**Protein content of crude microsomes from human HEK293T cells expressing tagged REEP5 (1 to 265 of 6380)**

Lysate of HEK293T cells carrying a cleavable, epitope-tagged version of the ER tubule protein REEP5 was taken through differential centrifugation to collect a crude microsomal pellet. This fraction holds ER-derived vesicles along with other membranes and particles of similar size, and was the input for immunoisolation of REEP5-positive ER.

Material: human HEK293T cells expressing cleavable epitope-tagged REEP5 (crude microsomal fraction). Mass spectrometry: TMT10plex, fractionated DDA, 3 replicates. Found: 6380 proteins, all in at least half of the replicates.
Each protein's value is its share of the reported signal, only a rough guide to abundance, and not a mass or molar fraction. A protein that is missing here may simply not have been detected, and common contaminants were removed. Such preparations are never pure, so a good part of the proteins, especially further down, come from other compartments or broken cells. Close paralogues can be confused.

gene_name,protein,abundance (ppm),known_location
NCL,Nucleolin,24000,nucleus and nucleolus
HSPA5,Endoplasmic reticulum chaperone BiP,8800,endoplasmic reticulum and melanosome
HSPA8,Heat shock cognate 71 kDa protein,8100,cytoplasm and melanosome
NPM1,Nucleophosmin,7300,nucleus and nucleolus
RPL6,Large ribosomal subunit protein eL6,6500,cytoplasm and cytosol
HSPA1A,Heat shock 70 kDa protein 1A,6500,cytoplasm and nucleus
RPL13,Large ribosomal subunit protein eL13,6300,cytoplasm
RPL35,Large ribosomal subunit protein uL29,6000,cytoplasm
RPL19,Large ribosomal subunit protein eL19,5400,cytoplasm
VIM,Vimentin,5300,cytoplasm and cytoskeleton
DDX21,Nucleolar RNA helicase 2,5200,nucleus and nucleolus
RPL3,Large ribosomal subunit protein uL3,5200,nucleus and nucleolus
RPS3A,Small ribosomal subunit protein eS1,5200,cytoplasm and nucleus
HSPA2,Heat shock-related 70 kDa protein 2,5100,cytoplasm and cytoskeleton
RPS9,Small ribosomal subunit protein uS4,5000,cytoplasm and nucleus
HSPA6,Heat shock 70 kDa protein 6,5000,
HSP90B1,Endoplasmin,4900,endoplasmic reticulum and sarcoplasmic reticulum lumen
HSPA1L,Heat shock 70 kDa protein 1-like,4900,
P4HB,Protein disulfide-isomerase,4700,endoplasmic reticulum and melanosome
CALR,Calreticulin,4500,endoplasmic reticulum and cytoplasm
HSP90AB1,Heat shock protein HSP 90-beta,4300,cytoplasm and melanosome
HNRNPU,Heterogeneous nuclear ribonucleoprotein U,4200,nucleus and chromosome
ITPR2,"Inositol 1,4,5-trisphosphate-gated calcium channel ITPR2",4000,endoplasmic reticulum and cytoplasmic vesicle
RPL4,Large ribosomal subunit protein uL4,4000,cytoplasm
HNRNPA2B1,Heterogeneous nuclear ribonucleoproteins A2/B1,3900,nucleus and nucleoplasm
ITPR1,"Inositol 1,4,5-trisphosphate-gated calcium channel ITPR1",3900,endoplasmic reticulum and cytoplasmic vesicle
ITPR3,"Inositol 1,4,5-trisphosphate-gated calcium channel ITPR3",3800,endoplasmic reticulum and cytoplasmic vesicle
RPL27,Large ribosomal subunit protein eL27,3800,cytoplasm and cytosol
HSP90AA1,Heat shock protein HSP 90-alpha,3800,nucleus and cytoplasm
CCT8,T-complex protein 1 subunit theta,3600,cytoplasm and cytoskeleton
RPS4X,"Small ribosomal subunit protein eS4, X isoform",3300,cytoplasm and nucleus
RPS8,Small ribosomal subunit protein eS8,3300,cytoplasm and membrane
RPL5,Large ribosomal subunit protein uL18,3300,cytoplasm and nucleus
RPLP0,Large ribosomal subunit protein uL10,3300,nucleus and cytoplasm
EEF1A1P5,Putative elongation factor 1-alpha-like 3,3300,cytoplasm
SRSF1,Serine/arginine-rich splicing factor 1,3300,cytoplasm and nucleus
HNRNPC,Heterogeneous nuclear ribonucleoproteins C1/C2,3200,nucleus
ENO1,Alpha-enolase,3200,cytoplasm and cell membrane
TUBA1C,Tubulin alpha-1C chain,3200,cytoplasm and cytoskeleton
TUBA1B,Tubulin alpha-1B chain,3100,cytoplasm and cytoskeleton
EEF2,Elongation factor 2,3000,cytoplasm and nucleus
RPL35A,Large ribosomal subunit protein eL33,3000,cytoplasm
RPL8,Large ribosomal subunit protein uL2,3000,cytoplasm
RPL23A,Large ribosomal subunit protein uL23,3000,cytoplasm and nucleus
IMPDH2,Inosine-5'-monophosphate dehydrogenase 2,2900,cytoplasm and nucleus
PDIA3,Protein disulfide-isomerase A3,2900,endoplasmic reticulum and melanosome
IARS1,"Isoleucine--tRNA ligase, cytoplasmic",2800,cytoplasm and cytosol
RPL7,Large ribosomal subunit protein uL30,2700,cytoplasm
RPS11,Small ribosomal subunit protein uS17,2700,cytoplasm and nucleus
RPS16,Small ribosomal subunit protein uS9,2600,cytoplasm and nucleus
RPL10A,Large ribosomal subunit protein uL1,2600,cytoplasm
RPL7A,Large ribosomal subunit protein eL8,2600,cytoplasm
HNRNPA1,Heterogeneous nuclear ribonucleoprotein A1,2600,nucleus and cytoplasm
CCT5,T-complex protein 1 subunit epsilon,2600,cytoplasm and cytoskeleton
RPL11,Large ribosomal subunit protein uL5,2600,nucleus and nucleolus
IGF2BP1,Insulin-like growth factor 2 mRNA-binding protein 1,2600,nucleus and cytoplasm
TUBA4A,Tubulin alpha-4A chain,2500,cytoplasm and cytoskeleton
EPRS1,Bifunctional glutamate/proline--tRNA ligase,2400,cytoplasm and cytosol
RPL13A,Large ribosomal subunit protein uL13,2400,cytoplasm
HNRNPR,Heterogeneous nuclear ribonucleoprotein R,2400,nucleus and microsome
RPL21,Large ribosomal subunit protein eL21,2400,cytoplasm and cytosol
RPL17,Large ribosomal subunit protein uL22,2400,cytoplasm
PABPC4,Polyadenylate-binding protein 4,2400,cytoplasm
PDIA4,Protein disulfide-isomerase A4,2300,endoplasmic reticulum and melanosome
PABPC1,Polyadenylate-binding protein 1,2200,cytoplasm and stress granule
TUBB,Tubulin beta chain,2200,cytoplasm and cytoskeleton
EIF4A3,Eukaryotic initiation factor 4A-III,2200,nucleus and cytoplasm
ILF3,Interleukin enhancer-binding factor 3,2200,nucleus and nucleolus
KTN1,Kinectin,2200,endoplasmic reticulum
DYNC1H1,Cytoplasmic dynein 1 heavy chain 1,2100,cytoplasm and cytoskeleton
ALDOA,Fructose-bisphosphate aldolase A,2100,cytoplasm and myofibril
EIF4A1,Eukaryotic initiation factor 4A-I,2100,cytoplasm and perinuclear region
SYNCRIP,Heterogeneous nuclear ribonucleoprotein Q,2000,cytoplasm and microsome
GAPDH,Glyceraldehyde-3-phosphate dehydrogenase,2000,cytoplasm and cytosol
PARP1,Poly [ADP-ribose] polymerase 1,2000,chromosome and nucleus
HYOU1,Hypoxia up-regulated protein 1,2000,endoplasmic reticulum
SRSF6,Serine/arginine-rich splicing factor 6,2000,nucleus
TMED10,Transmembrane emp24 domain-containing protein 10,1900,endoplasmic reticulum and Golgi
CCT7,T-complex protein 1 subunit eta,1900,cytoplasm
RPS3,Small ribosomal subunit protein uS3,1800,cytoplasm and nucleus
RPL15,Large ribosomal subunit protein eL15,1800,cytoplasm
NSF,Vesicle-fusing ATPase,1800,cytoplasm
RPL26,Large ribosomal subunit protein uL24,1800,cytoplasm
DDX5,Probable ATP-dependent RNA helicase DDX5,1800,nucleus and nucleolus
CANX,Calnexin,1800,endoplasmic reticulum and mitochondrion
RPS2,Small ribosomal subunit protein uS5,1800,cytoplasm and nucleus
LDHB,L-lactate dehydrogenase B chain,1800,cytoplasm and mitochondrion
ATP1A1,Sodium/potassium-transporting ATPase subunit alpha-1,1700,cell membrane and basolateral cell membrane
RPL26L1,Ribosomal protein uL24-like,1700,
PRPF8,Pre-mRNA-processing-splicing factor 8,1700,nucleus
EIF3A,Eukaryotic translation initiation factor 3 subunit A,1700,cytoplasm
CCT6A,T-complex protein 1 subunit zeta,1700,cytoplasm
EEF1A2,Elongation factor 1-alpha 2,1700,endoplasmic reticulum
ERP44,Endoplasmic reticulum resident protein 44,1700,endoplasmic reticulum
BCLAF1,Bcl-2-associated transcription factor 1,1700,cytoplasm and nucleus
CCT2,T-complex protein 1 subunit beta,1700,cytoplasm
MYH9,Myosin-9,1700,cytoplasm and cytoskeleton
PRDX1,Peroxiredoxin-1,1700,cytoplasm and melanosome
DARS1,"Aspartate--tRNA ligase, cytoplasmic",1700,cytoplasm and cytosol
TUBB4B,Tubulin beta-4B chain,1700,cytoplasm and cytoskeleton
RPL31,Large ribosomal subunit protein eL31,1600,cytoplasm
IGF2R,Cation-independent mannose-6-phosphate receptor,1600,Golgi and endosome membrane
DHX9,ATP-dependent RNA helicase A,1600,nucleus and nucleoplasm
HNRNPCL1,Heterogeneous nuclear ribonucleoprotein C-like 1,1600,nucleus
SNRNP200,U5 small nuclear ribonucleoprotein 200 kDa helicase,1600,nucleus
PRKDC,DNA-dependent protein kinase catalytic subunit,1500,nucleus and nucleolus
EZR,Ezrin,1500,apical cell membrane and cell projection
TUBB2B,Tubulin beta-2B chain,1500,cytoplasm and cytoskeleton
PPIB,Peptidyl-prolyl cis-trans isomerase B,1500,virion and endoplasmic reticulum
TUBB2A,Tubulin beta-2A chain,1500,cytoplasm and cytoskeleton
RPN1,Dolichyl-diphosphooligosaccharide--protein glycosyltransferase subunit 1,1500,endoplasmic reticulum and melanosome
CCT3,T-complex protein 1 subunit gamma,1500,cytoplasm
UGGT1,UDP-glucose:glycoprotein glucosyltransferase 1,1500,endoplasmic reticulum
HSP90AB3P,Putative heat shock protein HSP 90-beta-3,1500,cytoplasm
LMNB1,Lamin-B1,1400,nucleus
MIA3,Transport and Golgi organization protein 1 homolog,1400,endoplasmic reticulum
ACLY,ATP-citrate synthase,1400,cytoplasm and cytosol
TXNDC5,Thioredoxin domain-containing protein 5,1400,endoplasmic reticulum
NOP2,28S rRNA (cytosine(4447)-C(5))-methyltransferase,1400,nucleus and nucleolus
XRCC5,X-ray repair cross-complementing protein 5,1400,nucleus and nucleolus
YWHAE,14-3-3 protein epsilon,1400,nucleus and cytoplasm
RDX,Radixin,1400,cell membrane and cytoplasm
THRAP3,Thyroid hormone receptor-associated protein 3,1400,nucleus and nucleoplasm
YBX1,Y-box-binding protein 1,1400,cytoplasm and nucleus
TFRC,Transferrin receptor protein 1,1400,cell membrane and melanosome
STIP1,Stress-induced-phosphoprotein 1,1400,cytoplasm and nucleus
FASN,Fatty acid synthase,1400,cytoplasm and melanosome
RPS6,Small ribosomal subunit protein eS6,1400,cytoplasm and nucleus
MYBBP1A,Myb-binding protein 1A,1400,cytoplasm and nucleus
PSMA2,Proteasome subunit alpha type-2,1400,cytoplasm and nucleus
TCP1,T-complex protein 1 subunit alpha,1300,cytoplasm and cytosol
CLTC,Clathrin heavy chain 1,1300,cytoplasmic vesicle membrane and membrane
GNL3,Guanine nucleotide-binding protein-like 3,1300,nucleus and nucleolus
QARS1,Glutamine--tRNA ligase,1300,cytoplasm and cytosol
LARP1,La-related protein 1,1300,cytoplasm and cytoplasmic granule
MSN,Moesin,1300,cell membrane and cytoplasm
PGK1,Phosphoglycerate kinase 1,1300,cytoplasm and cytosol
SF3B2,Splicing factor 3B subunit 2,1300,nucleus
HNRNPM,Heterogeneous nuclear ribonucleoprotein M,1300,nucleus and nucleolus
CKAP4,Cytoskeleton-associated protein 4,1300,endoplasmic reticulum and cell membrane
HNRNPA3,Heterogeneous nuclear ribonucleoprotein A3,1300,nucleus
ATP2A2,Sarcoplasmic/endoplasmic reticulum calcium ATPase 2,1200,endoplasmic reticulum and sarcoplasmic reticulum membrane
RARS1,"Arginine--tRNA ligase, cytoplasmic",1200,cytoplasm and cytosol
EIF4A2,Eukaryotic initiation factor 4A-II,1200,
DDX17,Probable ATP-dependent RNA helicase DDX17,1200,nucleus and nucleolus
RPS14,Small ribosomal subunit protein uS11,1200,cytoplasm and nucleus
HSPD1,"60 kDa heat shock protein, mitochondrial",1200,mitochondrion
PDIA6,Protein disulfide-isomerase A6,1200,endoplasmic reticulum and cell membrane
SF3B1,Splicing factor 3B subunit 1,1200,nucleus
KARS1,Lysine--tRNA ligase,1200,cytoplasm and cytosol
LARS1,"Leucine--tRNA ligase, cytoplasmic",1200,cytoplasm
GOLGB1,Golgin subfamily B member 1,1200,Golgi
MYH10,Myosin-10,1100,cell projection and lamellipodium
IMPDH1,Inosine-5'-monophosphate dehydrogenase 1,1100,cytoplasm and nucleus
CALU,Calumenin,1100,endoplasmic reticulum and Golgi
EPB41L2,Band 4.1-like protein 2,1100,cytoplasm and cytoskeleton
SF3B3,Splicing factor 3B subunit 3,1100,nucleus
RBMX,"RNA-binding motif protein, X chromosome",1100,nucleus
RPL28,Large ribosomal subunit protein eL28,1100,cytoplasm
PRDX4,Peroxiredoxin-4,1100,cytoplasm and endoplasmic reticulum
CKB,Creatine kinase B-type,1100,cytoplasm and cytosol
SUPT16H,FACT complex subunit SPT16,1100,nucleus and chromosome
XRCC6,X-ray repair cross-complementing protein 6,1100,nucleus and chromosome
EIF4G1,Eukaryotic translation initiation factor 4 gamma 1,1100,cytoplasm and nucleus
SLC3A2,Amino acid transporter heavy chain SLC3A2,1100,apical cell membrane and cell membrane
EEF1G,Elongation factor 1-gamma,1100,
RPL36AL,Ribosomal protein eL42-like,1100,cytoplasm
RPL36A,Large ribosomal subunit protein eL42,1100,cytoplasm
ANXA6,Annexin A6,1100,cytoplasm and melanosome
TMX1,Thioredoxin-related transmembrane protein 1,1100,endoplasmic reticulum and mitochondrion
PKM,Pyruvate kinase PKM,1100,cytoplasm and nucleus
FBL,rRNA 2'-O-methyltransferase fibrillarin,1100,nucleus and nucleolus
NOC2L,Nucleolar complex protein 2 homolog,1000,nucleus and nucleoplasm
COPA,Coatomer subunit alpha,1000,cytoplasm and Golgi
HSD17B4,Peroxisomal multifunctional enzyme type 2,1000,peroxisome
PYGL,"Glycogen phosphorylase, liver form",1000,cytoplasm and cytosol
TOP1,DNA topoisomerase 1,1000,nucleus and nucleolus
COMT,Catechol O-methyltransferase,1000,cytoplasm and cell membrane
DDOST,Dolichyl-diphosphooligosaccharide--protein glycosyltransferase 48 kDa subunit,1000,endoplasmic reticulum
TPR,Nucleoprotein TPR,1000,nucleus and nuclear pore complex
PPIA,Peptidyl-prolyl cis-trans isomerase A,1000,cytoplasm and secreted
EFTUD2,116 kDa U5 small nuclear ribonucleoprotein component,1000,nucleus
RBM28,RNA-binding protein 28,1000,nucleus and nucleolus
HNRNPK,Heterogeneous nuclear ribonucleoprotein K,990,cytoplasm and nucleus
ACTBL2,Beta-actin-like protein 2,980,cytoplasm and cytoskeleton
BSG,Basigin,970,melanosome and cell membrane
TKT,Transketolase,970,
RPL18A,Large ribosomal subunit protein eL20,960,cytoplasm
CAD,Multifunctional protein CAD,950,cytoplasm and nucleus
GANAB,Neutral alpha-glucosidase AB,950,endoplasmic reticulum and Golgi
RPL18,Large ribosomal subunit protein eL18,950,cytoplasm and cytosol
PSMD1,26S proteasome non-ATPase regulatory subunit 1,950,
CCT4,T-complex protein 1 subunit delta,940,cytoplasm and melanosome
EIF5A,Eukaryotic translation initiation factor 5A-1,940,cytoplasm and nucleus
RPL32,Large ribosomal subunit protein eL32,930,cytoplasm
TPI1,Triosephosphate isomerase,930,cytoplasm
RPS7,Small ribosomal subunit protein eS7,930,cytoplasm and cytoskeleton
PHB2,Prohibitin-2,930,mitochondrion and cytoplasm
RPS26,Small ribosomal subunit protein eS26,930,cytoplasm and cytosol
TUBB3,Tubulin beta-3 chain,920,cytoplasm and cytoskeleton
POR,NADPH--cytochrome P450 reductase,920,endoplasmic reticulum
LMAN1,Protein ERGIC-53,910,endoplasmic reticulum and Golgi
PABPC1L,Polyadenylate-binding protein 1-like,910,cytoplasm
PGD,"6-phosphogluconate dehydrogenase, decarboxylating",910,cytoplasm
RPL14,Large ribosomal subunit protein eL14,910,cytoplasm
TUBB4A,Tubulin beta-4A chain,910,cytoplasm and cytoskeleton
DKC1,H/ACA ribonucleoprotein complex subunit DKC1,900,nucleus and nucleolus
NAT10,RNA cytidine acetyltransferase,900,nucleus and nucleolus
RSL1D1,Ribosomal L1 domain-containing protein 1,900,nucleus and nucleolus
SRSF4,Serine/arginine-rich splicing factor 4,890,nucleus
ERLIN1,Erlin-1,890,endoplasmic reticulum
BCHE,Cholinesterase,890,secreted
CCT6B,T-complex protein 1 subunit zeta-2,880,cytoplasm
LDHA,L-lactate dehydrogenase A chain,870,cytoplasm
DPM1,Dolichol-phosphate mannosyltransferase subunit 1,870,endoplasmic reticulum
PFN1,Profilin-1,870,cytoplasm and cytoskeleton
CSE1L,Exportin-2,860,cytoplasm and nucleus
RAB7A,Ras-related protein Rab-7a,860,cytoplasmic vesicle and phagosome membrane
PSMD13,26S proteasome non-ATPase regulatory subunit 13,850,
MOV10,Helicase MOV-10,850,cytoplasm and p-body
EIF3L,Eukaryotic translation initiation factor 3 subunit L,850,cytoplasm
YWHAZ,14-3-3 protein zeta/delta,840,cytoplasm and melanosome
VCP,Transitional endoplasmic reticulum ATPase,840,cytoplasm and cytosol
HNRNPA0,Heterogeneous nuclear ribonucleoprotein A0,830,nucleus
UBA1,Ubiquitin-like modifier-activating enzyme 1,830,cytoplasm and mitochondrion
MATR3,Matrin-3,830,nucleus
DDX50,ATP-dependent RNA helicase DDX50,820,nucleus and nucleolus
SON,Protein SON,800,nucleus
SERBP1,SERPINE1 mRNA-binding protein 1,790,cytoplasm and nucleus
ESYT1,Extended synaptotagmin-1,790,endoplasmic reticulum and cell membrane
GYS1,"Glycogen [starch] synthase, muscle",790,
SPTAN1,"Spectrin alpha chain, non-erythrocytic 1",790,cytoplasm and cytoskeleton
STAU1,Double-stranded RNA-binding protein Staufen homolog 1,780,cytoplasm and rough endoplasmic reticulum
NME2,Nucleoside diphosphate kinase B,770,cytoplasm and cell projection
ALDOC,Fructose-bisphosphate aldolase C,770,
SEC62,Translocation protein SEC62,770,endoplasmic reticulum
CSDE1,Cold shock domain-containing protein E1,770,cytoplasm and stress granule
CCDC47,PAT complex subunit CCDC47,770,endoplasmic reticulum and rough endoplasmic reticulum membrane
HSPA4,Heat shock 70 kDa protein 4,770,cytoplasm
RAB10,Ras-related protein Rab-10,770,cytoplasmic vesicle membrane and Golgi
VCL,Vinculin,760,cell membrane and cell junction
RPL36,Large ribosomal subunit protein eL36,760,cytoplasm and cytosol
LYAR,Cell growth-regulating nucleolar protein,760,nucleus and nucleolus
LMNB2,Lamin-B2,760,nucleus
PSMD2,26S proteasome non-ATPase regulatory subunit 2,750,
PRDX2,Peroxiredoxin-2,750,cytoplasm
UPF1,Regulator of nonsense transcripts 1,750,cytoplasm and p-body
RPS15,Small ribosomal subunit protein uS19,750,cytoplasm
NEFM,Neurofilament medium polypeptide,750,cytoplasm and cytoskeleton
EEF1B2,Elongation factor 1-beta,750,
EEF1D,Elongation factor 1-delta,750,nucleus
PSMA1,Proteasome subunit alpha type-1,750,cytoplasm and nucleus
DBN1,Drebrin,750,cytoplasm and cell projection
RPL24,Large ribosomal subunit protein eL24,750,cytoplasm
HNRNPH3,Heterogeneous nuclear ribonucleoprotein H3,740,nucleus
DDB1,DNA damage-binding protein 1,740,cytoplasm and nucleus
HSD17B12,Very-long-chain 3-oxoacyl-CoA reductase,740,endoplasmic reticulum
HP1BP3,Heterochromatin protein 1-binding protein 3,740,nucleus and chromosome
YWHAG,14-3-3 protein gamma,730,cytoplasm and cytosol
MTHFD1,"C-1-tetrahydrofolate synthase, cytoplasmic",730,cytoplasm
RPS18,Small ribosomal subunit protein uS13,730,cytoplasm
AHCY,Adenosylhomocysteinase,720,cytoplasm and melanosome
COPB2,Coatomer subunit beta',720,cytoplasm and cytosol
GCN1,Stalled ribosome sensor GCN1,710,cytoplasm
SAFB2,Scaffold attachment factor B2,700,cytoplasm and nucleus

Large-subunit ribosomal proteins, ER lumenal chaperones (BiP, endoplasmin, protein disulfide-isomerase, calreticulin) and all three IP3 receptors rank high, which fits rough ER membranes. Nucleolin, nucleophosmin, DDX21 and hnRNPs are also abundant, so this crude fraction carries nuclear and nucleolar material.